## RIB4 6,7-dimethyl-8-ribityllumazine synthase, Saccharomyces cerevisiae

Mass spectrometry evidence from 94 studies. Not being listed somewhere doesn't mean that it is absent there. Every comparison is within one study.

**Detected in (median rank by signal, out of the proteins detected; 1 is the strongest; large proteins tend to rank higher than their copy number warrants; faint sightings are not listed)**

* cultured cells  #500 of 2900 (88 studies, middle half 340 to 880)
* colonies  #850 of 2500 (1 study)
* meiotic cells  #920 of 2600 (1 study)

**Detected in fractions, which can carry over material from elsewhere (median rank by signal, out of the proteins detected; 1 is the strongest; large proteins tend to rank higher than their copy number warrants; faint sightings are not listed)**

* cultured cells, cytosol  #320 of 2600 (1 study)
* cultured cells, soluble fraction  #340 of 1800 (3 studies, 280 to 540)
* cultured cells, 24,000 g pellet  #810 of 3400 (1 study)
* cultured cells, 12,000 g pellet  #970 of 3600 (1 study)
* cultured cells, 1,000 g pellet  #1100 of 3900 (1 study)
* cultured cells, 6,000 g pellet  #1200 of 4000 (1 study)

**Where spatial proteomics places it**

* cytosol (UniProt gives mitochondrion)  yeast cells

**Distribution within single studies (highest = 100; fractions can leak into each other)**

* fractions of cultured cells: whole 100, ER membranes, Rtn1 immunoisolation 46, crude membranes 11, carbonate-washed membranes 8
* fractions of cultured cells: cytosol 100, 1,000 g pellet 29, 24,000 g pellet 26, 12,000 g pellet 25, down to 78,000 g pellet 11

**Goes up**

* UPF3 deletion vs wild type [Saccharomyces cerevisiae cells]: 2.4× (n=4)
* desiccated and rehydrated soluble fraction vs total lysate [clarified lysate of Saccharomyces cerevisiae BY4742 cells from log-phase culture]: 1.5× (n=3)
* FAS2 promoter and 5' UTR swap vs wild type [baker's yeast cells]: 1.6× (n=4)

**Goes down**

* nitrogen limitation (C/N 30) vs carbon limitation [Saccharomyces cerevisiae chemostat cultures at dilution rate 0.2 per hour]: 1.5× (n=2)
* nitrogen limitation (C/N 50) vs carbon limitation [Saccharomyces cerevisiae chemostat cultures at dilution rate 0.2 per hour]: 1.6× (n=2)
* NatA catalytic subunit (naa10) knockout vs wild type, both in synthetic complete medium at 30 °C [BY4741 yeast cells]: 3× (n=4)
* NatB catalytic subunit (naa20) knockout vs wild type, both in synthetic complete medium at 30 °C [BY4741 yeast cells]: 3.6× (n=4)
* ups1Δ vs wild type [Saccharomyces cerevisiae cells grown in synthetic complete glucose medium]: 1.8× (n=4)
* PMR1 deletion vs wild type [Saccharomyces cerevisiae cells grown on synthetic minimal glucose medium for 24 h]: 1.4× (n=3)
* ubc4 deletion vs wild type [exponentially growing Saccharomyces cerevisiae W303 cells in YEPD medium at 25 °C]: 1.6× (n=3)
* 41°C for 4 h vs 25°C, in wild-type [Saccharomyces cerevisiae BY4741 cells grown in YPD]: 2× (n=3)
* tif51A-3 eIF5A mutant vs wild-type, both at 25°C [Saccharomyces cerevisiae BY4741 cells grown in YPD]: 2.4× (n=3)
* ethanol vs glucose as carbon source, wild type [Saccharomyces cerevisiae cells]: 2.7× (n=4)
* Su9 presequence-Mge1 vs native Mge1, both under PSD1 overexpression stress [whole-cell lysates of W303 yeast expressing V5-Pdr3]: 1.9× (n=3)

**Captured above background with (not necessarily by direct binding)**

* HA-PUB1 mutant N pull-down vs background control pull-down [anti-HA pull-downs from Saccharomyces cerevisiae cell lysates]: 3.5× (n=5)
* His-Hsc82 pull-down vs untagged strain pull-down [cobalt-affinity pull-downs from UV-irradiated Saccharomyces cerevisiae W303 cells]: 2.2× (n=3)